# ptrB (Oligopeptidase B) in Yersinia pestis

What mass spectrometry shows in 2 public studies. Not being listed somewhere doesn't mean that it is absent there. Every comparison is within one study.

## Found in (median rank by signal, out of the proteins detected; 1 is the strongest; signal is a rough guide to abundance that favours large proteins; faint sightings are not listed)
* flea proventriculus (Yersinia pestis with Xenopsylla cheopis)	rank 450 of 1300 (1 study)
* cultured cells	rank 500 of 1600 (1 study)

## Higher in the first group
* Yersinia pestis KIM10+ grown in LB broth at 37 °C to mid-exponential phase | hdfR deletion vs wild type, grown at 37 °C | 2× (n=5)